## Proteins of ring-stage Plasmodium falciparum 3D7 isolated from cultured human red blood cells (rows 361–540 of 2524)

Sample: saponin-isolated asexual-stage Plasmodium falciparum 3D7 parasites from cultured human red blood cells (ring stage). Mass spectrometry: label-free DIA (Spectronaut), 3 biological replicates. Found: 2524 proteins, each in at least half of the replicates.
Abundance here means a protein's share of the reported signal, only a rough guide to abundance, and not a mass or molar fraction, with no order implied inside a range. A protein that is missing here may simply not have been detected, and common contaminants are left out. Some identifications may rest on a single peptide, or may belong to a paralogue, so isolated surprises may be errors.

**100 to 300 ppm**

| gene | accession | protein name | organism |
| --- | --- | --- | --- |
| ANXA7 | P20073 | Annexin A7 | Homo sapiens |
| AQP1 | P29972 | Aquaporin-1 | Homo sapiens |
| BANF1 | O75531 | Barrier-to-autointegration factor | Homo sapiens |
| C3 | P01024 | Complement C3 | Homo sapiens |
| CA1 | P00915 | Carbonic anhydrase 1 | Homo sapiens |
| CA2 | P00918 | Carbonic anhydrase 2 | Homo sapiens |
| CAT | P04040 | Catalase | Homo sapiens |
| CCT2 | P78371 | T-complex protein 1 subunit beta | Homo sapiens |
| CDC42 | P60953 | Cell division control protein 42 homolog | Homo sapiens |
| COL12A1 | Q99715 | Collagen alpha-1(XII) chain | Homo sapiens |
| CYBRD1 | Q53TN4 | Plasma membrane ascorbate-dependent reductase CYBRD1 | Homo sapiens |
| DST | Q03001 | Dystonin | Homo sapiens |
| EIF2S3 | P41091 | Eukaryotic translation initiation factor 2 subunit 3 | Homo sapiens |
| ENDOD1 | O94919 | Endonuclease domain-containing 1 protein | Homo sapiens |
| GSN | P06396 | Gelsolin | Homo sapiens |
| GYPA | P02724 | Glycophorin-A | Homo sapiens |
| H3C1/H3-3A/H3-4/… | P68431 | Histone H3.1 | Homo sapiens |
| NUTF2 | P61970 | Nuclear transport factor 2 | Homo sapiens |
| PF3D7_0107500 | transcript=PF3D7_0107500.1 | Niemann-Pick type C1-related protein | Plasmodium falciparum |
| PF3D7_0109000 | transcript=PF3D7_0109000.1 | photosensitized INA-labeled protein PHIL1 | Plasmodium falciparum |
| PF3D7_0113000 | transcript=PF3D7_0113000.1 | glutamic acid-rich protein GARP | Plasmodium falciparum |
| PF3D7_0204200 | transcript=PF3D7_0204200.1 | conserved Plasmodium protein, unknown function | Plasmodium falciparum |
| PF3D7_0205500 | transcript=PF3D7_0205500.1 | DNA-directed RNA polymerase II 16 kDa subunit, putative | Plasmodium falciparum |
| PF3D7_0205900 | transcript=PF3D7_0205900.1 | 26S proteasome regulatory subunit RPN1, putative | Plasmodium falciparum |
| PF3D7_0206800 | transcript=PF3D7_0206800.1 | merozoite surface protein 2 | Plasmodium falciparum |
| PF3D7_0207600 | transcript=PF3D7_0207600.1 | serine repeat antigen 5 | Plasmodium falciparum |
| PF3D7_0214100 | transcript=PF3D7_0214100.1 | protein transport protein SEC31 | Plasmodium falciparum |
| PF3D7_0219400 | transcript=PF3D7_0219400.1 | ribosome associated membrane protein RAMP4, putative, unspecified product | Plasmodium falciparum |
| PF3D7_0303000 | transcript=PF3D7_0303000.1 | N-ethylmaleimide-sensitive fusion protein | Plasmodium falciparum |
| PF3D7_0304100 | transcript=PF3D7_0304100.1 | inner membrane complex protein 1e, putative | Plasmodium falciparum |
| PF3D7_0305700 | transcript=PF3D7_0305700.1 | ubiquitin-conjugating enzyme E2, putative | Plasmodium falciparum |
| PF3D7_0307100 | transcript=PF3D7_0307100.1 | 40S ribosomal protein S12, putative | Plasmodium falciparum |
| PF3D7_0310400 | transcript=PF3D7_0310400.1 | parasite-infected erythrocyte surface protein | Plasmodium falciparum |
| PF3D7_0312800 | transcript=PF3D7_0312800.1 | 60S ribosomal protein L26, putative | Plasmodium falciparum |
| PF3D7_0318200 | transcript=PF3D7_0318200.1 | DNA-directed RNA polymerase II subunit RPB1 | Plasmodium falciparum |
| PF3D7_0319600 | transcript=PF3D7_0319600.1 | elongation factor 1-delta, putative | Plasmodium falciparum |
| PF3D7_0322300 | transcript=PF3D7_0322300.1 | diacylglycerol O-acyltransferase | Plasmodium falciparum |
| PF3D7_0401800 | transcript=PF3D7_0401800.1 | Plasmodium exported protein (PHISTb), unknown function | Plasmodium falciparum |
| PF3D7_0404900 | transcript=PF3D7_0404900.1 | 6-cysteine protein P41 | Plasmodium falciparum |
| PF3D7_0406100 | transcript=PF3D7_0406100.1 | V-type proton ATPase subunit B | Plasmodium falciparum |
| PF3D7_0406200 | transcript=PF3D7_0406200.1 | sexual stage-specific protein precursor | Plasmodium falciparum |
| PF3D7_0415800 | transcript=PF3D7_0415800.1 | RING zinc finger protein, putative | Plasmodium falciparum |
| PF3D7_0501200 | transcript=PF3D7_0501200.1 | parasite-infected erythrocyte surface protein | Plasmodium falciparum |
| PF3D7_0503300 | transcript=PF3D7_0503300.1 | serine/arginine-rich splicing factor 12 | Plasmodium falciparum |
| PF3D7_0503800 | transcript=PF3D7_0503800.1 | 60S ribosomal protein L31 | Plasmodium falciparum |
| PF3D7_0505800 | transcript=PF3D7_0505800.1 | small ubiquitin-related modifier | Plasmodium falciparum |
| PF3D7_0506900 | transcript=PF3D7_0506900.1 | rhomboid protease ROM4 | Plasmodium falciparum |
| PF3D7_0507500 | transcript=PF3D7_0507500.1 | subtilisin-like protease 1 | Plasmodium falciparum |
| PF3D7_0511000 | transcript=PF3D7_0511000.1 | translationally-controlled tumor protein homolog | Plasmodium falciparum |
| PF3D7_0512600 | transcript=PF3D7_0512600.1 | ras-related protein Rab-1B | Plasmodium falciparum |
| PF3D7_0517400 | transcript=PF3D7_0517400.1 | FACT complex subunit SPT16, putative | Plasmodium falciparum |
| PF3D7_0519400 | transcript=PF3D7_0519400.1 | 40S ribosomal protein S24 | Plasmodium falciparum |
| PF3D7_0519700 | transcript=PF3D7_0519700.1 | FoP domain-containing protein, putative | Plasmodium falciparum |
| PF3D7_0528200 | transcript=PF3D7_0528200.1 | eukaryotic translation initiation factor 3 subunit E, putative | Plasmodium falciparum |
| PF3D7_0529000 | transcript=PF3D7_0529000.1 | conserved Plasmodium protein, unknown function | Plasmodium falciparum |
| PF3D7_0532100 | transcript=PF3D7_0532100.1 | early transcribed membrane protein 5 | Plasmodium falciparum |
| PF3D7_0532400 | transcript=PF3D7_0532400.1 | lysine-rich membrane-associated PHISTb protein | Plasmodium falciparum |
| PF3D7_0604000 | transcript=PF3D7_0604000.1 | conserved Plasmodium protein, unknown function | Plasmodium falciparum |
| PF3D7_0607400 | transcript=PF3D7_0607400.1 | G-protein associated signal transduction protein, putative | Plasmodium falciparum |
| PF3D7_0608310 | transcript=PF3D7_0608310.1 | sorting assembly machinery 50 kDa subunit, putative | Plasmodium falciparum |
| PF3D7_0610800 | transcript=PF3D7_0610800.1 | transketolase | Plasmodium falciparum |
| PF3D7_0610900 | transcript=PF3D7_0610900.1 | transcription elongation factor SPT5, putative | Plasmodium falciparum |
| PF3D7_0612700 | transcript=PF3D7_0612700.1 | 6-cysteine protein P12 | Plasmodium falciparum |
| PF3D7_0612900 | transcript=PF3D7_0612900.1 | nucleolar GTP-binding protein 1, putative | Plasmodium falciparum |
| PF3D7_0614300 | transcript=PF3D7_0614300.1 | major facilitator superfamily-related transporter, putative | Plasmodium falciparum |
| PF3D7_0618300 | transcript=PF3D7_0618300.1 | 60S ribosomal protein L27a, putative | Plasmodium falciparum |
| PF3D7_0621200 | transcript=PF3D7_0621200.1 | pyridoxine biosynthesis protein PDX1 | Plasmodium falciparum |
| PF3D7_0624000 | transcript=PF3D7_0624000.1 | hexokinase | Plasmodium falciparum |
| PF3D7_0624600 | transcript=PF3D7_0624600.1 | SNF2 helicase, putative | Plasmodium falciparum |
| PF3D7_0626800 | transcript=PF3D7_0626800.1 | pyruvate kinase | Plasmodium falciparum |
| PF3D7_0627500 | transcript=PF3D7_0627500.1 | protein DJ-1 | Plasmodium falciparum |
| PF3D7_0709300 | transcript=PF3D7_0709300.1 | Cg2 protein | Plasmodium falciparum |
| PF3D7_0716800 | transcript=PF3D7_0716800.1 | eukaryotic translation initiation factor 3 subunit I, putative | Plasmodium falciparum |
| PF3D7_0727800 | transcript=PF3D7_0727800.1 | cation transporting ATPase, putative | Plasmodium falciparum |
| PF3D7_0731600 | transcript=PF3D7_0731600.1 | acyl-CoA synthetase | Plasmodium falciparum |
| PF3D7_0801000 | transcript=PF3D7_0801000.1 | Plasmodium exported protein (PHISTc), unknown function | Plasmodium falciparum |
| PF3D7_0802200 | transcript=PF3D7_0802200.1 | 1-cys peroxiredoxin | Plasmodium falciparum |
| PF3D7_0810600 | transcript=PF3D7_0810600.1 | ATP-dependent RNA helicase DBP1, putative | Plasmodium falciparum |
| PF3D7_0811600 | transcript=PF3D7_0811600.1 | conserved protein, unknown function | Plasmodium falciparum |
| PF3D7_0813000 | transcript=PF3D7_0813000.1 | conserved protein, unknown function | Plasmodium falciparum |
| PF3D7_0813400 | transcript=PF3D7_0813400.1 | conserved protein, unknown function | Plasmodium falciparum |
| PF3D7_0815600 | transcript=PF3D7_0815600.1 | eukaryotic translation initiation factor 3 subunit G, putative | Plasmodium falciparum |
| PF3D7_0816600 | transcript=PF3D7_0816600.1 | chaperone protein ClpB1 | Plasmodium falciparum |
| PF3D7_0819900 | transcript=PF3D7_0819900.1 | U6 snRNA-associated Sm-like protein LSm3, putative | Plasmodium falciparum |
| PF3D7_0822600 | transcript=PF3D7_0822600.1 | protein transport protein SEC23 | Plasmodium falciparum |
| PF3D7_0823200 | transcript=PF3D7_0823200.1 | RNA-binding protein, putative | Plasmodium falciparum |
| PF3D7_0829200 | transcript=PF3D7_0829200.1 | prohibitin 1, putative | Plasmodium falciparum |
| PF3D7_0831400 | transcript=PF3D7_0831400.1 | Plasmodium exported protein, unknown function | Plasmodium falciparum |
| PF3D7_0903900 | transcript=PF3D7_0903900.1 | 60S ribosomal protein L32 | Plasmodium falciparum |
| PF3D7_0907400 | transcript=PF3D7_0907400.1 | ATP-dependent protease ATPase subunit ClpY | Plasmodium falciparum |
| PF3D7_0910400 | transcript=PF3D7_0910400.1 | selenide water dikinase, putative | Plasmodium falciparum |
| PF3D7_0912400 | transcript=PF3D7_0912400.1 | alkaline phosphatase, putative | Plasmodium falciparum |
| PF3D7_0912500 | transcript=PF3D7_0912500.1 | SAP domain-containing protein, putative | Plasmodium falciparum |
| PF3D7_0914700 | transcript=PF3D7_0914700.1 | major facilitator superfamily-related transporter, putative | Plasmodium falciparum |
| PF3D7_0925900 | transcript=PF3D7_0925900.1 | parasitophorous vacuolar protein 5, putative | Plasmodium falciparum |
| PF3D7_0927900 | transcript=PF3D7_0927900.1 | phosphatidylserine decarboxylase | Plasmodium falciparum |
| PF3D7_0934800 | transcript=PF3D7_0934800.1 | cAMP-dependent protein kinase catalytic subunit | Plasmodium falciparum |
| PF3D7_0936800 | transcript=PF3D7_0936800.1 | Plasmodium exported protein (PHISTc), unknown function | Plasmodium falciparum |
| PF3D7_1010600 | transcript=PF3D7_1010600.1 | eukaryotic translation initiation factor 2 subunit beta | Plasmodium falciparum |
| PF3D7_1014600 | transcript=PF3D7_1014600.1 | transcriptional coactivator ADA2 | Plasmodium falciparum |
| PF3D7_1016300 | transcript=PF3D7_1016300.1 | GBP130 protein | Plasmodium falciparum |
| PF3D7_1032500 | transcript=PF3D7_1032500.1 | DER1-like protein, putative | Plasmodium falciparum |
| PF3D7_1033200 | transcript=PF3D7_1033200.1 | early transcribed membrane protein 10.2 | Plasmodium falciparum |
| PF3D7_1034900 | transcript=PF3D7_1034900.1 | methionine--tRNA ligase | Plasmodium falciparum |
| PF3D7_1035300 | transcript=PF3D7_1035300.1 | glutamate-rich protein GLURP | Plasmodium falciparum |
| PF3D7_1039100 | transcript=PF3D7_1039100.1 | DnaJ protein, putative, pseudogene | Plasmodium falciparum |
| PF3D7_1103700 | transcript=PF3D7_1103700.1 | casein kinase II beta chain | Plasmodium falciparum |
| PF3D7_1104200 | transcript=PF3D7_1104200.1 | chromatin remodeling protein | Plasmodium falciparum |
| PF3D7_1106000 | transcript=PF3D7_1106000.1 | RuvB-like helicase 2 | Plasmodium falciparum |
| PF3D7_1108700 | transcript=PF3D7_1108700.1 | heat shock protein J2 | Plasmodium falciparum |
| PF3D7_1114100 | transcript=PF3D7_1114100.2 | rhomboid protease ROM1 | Plasmodium falciparum |
| PF3D7_1116000 | transcript=PF3D7_1116000.1 | rhoptry neck protein 4 | Plasmodium falciparum |
| PF3D7_1116200 | transcript=PF3D7_1116200.1 | pyridoxine biosynthesis protein PDX2 | Plasmodium falciparum |
| PF3D7_1118200 | transcript=PF3D7_1118200.1 | heat shock protein 90, putative | Plasmodium falciparum |
| PF3D7_1124700 | transcript=PF3D7_1124700.1 | GrpE protein homolog, mitochondrial, putative | Plasmodium falciparum |
| PF3D7_1127000 | transcript=PF3D7_1127000.1 | protein phosphatase, putative | Plasmodium falciparum |
| PF3D7_1132200 | transcript=PF3D7_1132200.1 | T-complex protein 1 subunit alpha | Plasmodium falciparum |
| PF3D7_1138500 | transcript=PF3D7_1138500.1 | protein phosphatase PPM2 | Plasmodium falciparum |
| PF3D7_1149000 | transcript=PF3D7_1149000.1 | antigen 332, DBL-like protein | Plasmodium falciparum |
| PF3D7_1212000 | transcript=PF3D7_1212000.1 | glutathione peroxidase-like thioredoxin peroxidase | Plasmodium falciparum |
| PF3D7_1212700 | transcript=PF3D7_1212700.1 | eukaryotic translation initiation factor 3 subunit A, putative | Plasmodium falciparum |
| PF3D7_1218500 | transcript=PF3D7_1218500.1 | dynamin-like protein, putative | Plasmodium falciparum |
| PF3D7_1223700 | transcript=PF3D7_1223700.1 | vacuolar iron transporter | Plasmodium falciparum |
| PF3D7_1229400 | transcript=PF3D7_1229400.1 | macrophage migration inhibitory factor | Plasmodium falciparum |
| PF3D7_1235600 | transcript=PF3D7_1235600.1 | serine hydroxymethyltransferase | Plasmodium falciparum |
| PF3D7_1239700 | transcript=PF3D7_1239700.1 | ATP-dependent zinc metalloprotease FTSH 1 | Plasmodium falciparum |
| PF3D7_1246800 | transcript=PF3D7_1246800.1 | signal recognition particle receptor subunit beta, putative | Plasmodium falciparum |
| PF3D7_1303200 | transcript=PF3D7_1303200.1 | SNARE protein, putative | Plasmodium falciparum |
| PF3D7_1310500 | transcript=PF3D7_1310500.1 | ER membrane protein complex subunit 7, putative | Plasmodium falciparum |
| PF3D7_1317400 | transcript=PF3D7_1317400.1 | zinc finger protein, putative | Plasmodium falciparum |
| PF3D7_1318800 | transcript=PF3D7_1318800.1 | translocation protein SEC63, putative | Plasmodium falciparum |
| PF3D7_1323200 | transcript=PF3D7_1323200.1 | V-type proton ATPase subunit G, putative | Plasmodium falciparum |
| PF3D7_1323700 | transcript=PF3D7_1323700.1 | glideosome associated protein with multiple membrane spans 1 | Plasmodium falciparum |
| PF3D7_1325000 | transcript=PF3D7_1325000.1 | U6 snRNA-associated Sm-like protein LSm6, putative | Plasmodium falciparum |
| PF3D7_1333000 | transcript=PF3D7_1333000.1 | 20 kDa chaperonin | Plasmodium falciparum |
| PF3D7_1340700 | transcript=PF3D7_1340700.1 | ras-related protein Rab-11B | Plasmodium falciparum |
| PF3D7_1341900 | transcript=PF3D7_1341900.1 | V-type proton ATPase subunit D, putative | Plasmodium falciparum |
| PF3D7_1344800 | transcript=PF3D7_1344800.1 | aspartate carbamoyltransferase | Plasmodium falciparum |
| PF3D7_1351400 | transcript=PF3D7_1351400.1 | 60S ribosomal protein L17, putative | Plasmodium falciparum |
| PF3D7_1360800 | transcript=PF3D7_1360800.1 | falcilysin | Plasmodium falciparum |
| PF3D7_1361100 | transcript=PF3D7_1361100.1 | protein transport protein Sec24A | Plasmodium falciparum |
| PF3D7_1361800 | transcript=PF3D7_1361800.1 | glideosome-associated connector | Plasmodium falciparum |
| PF3D7_1362200 | transcript=PF3D7_1362200.1 | RuvB-like helicase 3 | Plasmodium falciparum |
| PF3D7_1368100 | transcript=PF3D7_1368100.1 | 26S proteasome regulatory subunit RPN11, putative | Plasmodium falciparum |
| PF3D7_1371900 | transcript=PF3D7_1371900.1 | Plasmodium exported protein, unknown function | Plasmodium falciparum |
| PF3D7_1404100 | transcript=PF3D7_1404100.1 | cytochrome c, putative | Plasmodium falciparum |
| PF3D7_1406800 | transcript=PF3D7_1406800.1 | glideosome associated protein with multiple membrane spans 3 | Plasmodium falciparum |
| PF3D7_1408000 | transcript=PF3D7_1408000.1 | plasmepsin II | Plasmodium falciparum |
| PF3D7_1410600 | transcript=PF3D7_1410600.1 | eukaryotic translation initiation factor 2 subunit gamma, putative | Plasmodium falciparum |
| PF3D7_1416500 | transcript=PF3D7_1416500.1 | NADP-specific glutamate dehydrogenase | Plasmodium falciparum |
| PF3D7_1417500 | transcript=PF3D7_1417500.1 | H/ACA ribonucleoprotein complex subunit 4, putative | Plasmodium falciparum |
| PF3D7_1421200 | transcript=PF3D7_1421200.1 | 40S ribosomal protein S25 | Plasmodium falciparum |
| PF3D7_1428300 | transcript=PF3D7_1428300.1 | proliferation-associated protein 2g4, putative | Plasmodium falciparum |
| PF3D7_1434800 | transcript=PF3D7_1434800.1 | mitochondrial acidic protein MAM33, putative | Plasmodium falciparum |
| PF3D7_1436300 | transcript=PF3D7_1436300.1 | translocon component PTEX150 | Plasmodium falciparum |
| PF3D7_1436600 | transcript=PF3D7_1436600.1 | cGMP-dependent protein kinase | Plasmodium falciparum |
| PF3D7_1437000 | transcript=PF3D7_1437000.1 | N-acetyltransferase, GNAT family, putative | Plasmodium falciparum |
| PF3D7_1437900 | transcript=PF3D7_1437900.1 | HSP40, subfamily A | Plasmodium falciparum |
| PF3D7_1439800 | transcript=PF3D7_1439800.1 | vesicle-associated membrane protein, putative | Plasmodium falciparum |
| PF3D7_1439900 | transcript=PF3D7_1439900.1 | triosephosphate isomerase | Plasmodium falciparum |
| PF3D7_1444300 | transcript=PF3D7_1444300.1 | 1-acyl-sn-glycerol-3-phosphate acyltransferase, putative | Plasmodium falciparum |
| PF3D7_1445700 | transcript=PF3D7_1445700.1 | conserved Plasmodium protein, unknown function | Plasmodium falciparum |
| PF3D7_1447900 | transcript=PF3D7_1447900.1 | multidrug resistance protein 2 | Plasmodium falciparum |
| PF3D7_1451800 | transcript=PF3D7_1451800.1 | sortilin | Plasmodium falciparum |
| PF3D7_1454400 | transcript=PF3D7_1454400.1 | aminopeptidase P | Plasmodium falciparum |
| PF3D7_1458100 | transcript=PF3D7_1458100.1 | protein PET117, putative | Plasmodium falciparum |
| PF3D7_1459400 | transcript=PF3D7_1459400.1 | conserved protein, unknown function | Plasmodium falciparum |
| PF3D7_1460600 | transcript=PF3D7_1460600.1 | inner membrane complex sub-compartment protein 3 | Plasmodium falciparum |
| PF3D7_1461400 | transcript=PF3D7_1461400.1 | MORN repeat protein, putative | Plasmodium falciparum |
| PF3D7_1462300 | transcript=PF3D7_1462300.1 | GTP-binding protein, putative | Plasmodium falciparum |
| PF3D7_1462700 | transcript=PF3D7_1462700.1 | cytochrome c1 precursor, putative | Plasmodium falciparum |
| PF3D7_1473200 | transcript=PF3D7_1473200.1 | DnaJ protein, putative | Plasmodium falciparum |
| PPP2R1A | P30153 | Serine/threonine-protein phosphatase 2A 65 kDa regulatory subunit A alpha isoform | Homo sapiens |
| PRKAR1A | P10644 | cAMP-dependent protein kinase type I-alpha regulatory subunit | Homo sapiens |
| RAB1B | Q9H0U4 | Ras-related protein Rab-1B | Homo sapiens |
| RAC1 | P63000 | Ras-related C3 botulinum toxin substrate 1 | Homo sapiens |
| RHAG | Q02094 | Ammonium transporter Rh type A | Homo sapiens |
| RNH1 | P13489 | Ribonuclease inhibitor | Homo sapiens |
| TPM2 | P07951 | Tropomyosin beta chain | Homo sapiens |
| TUBB4B | P68371 | Tubulin beta-4B chain | Homo sapiens |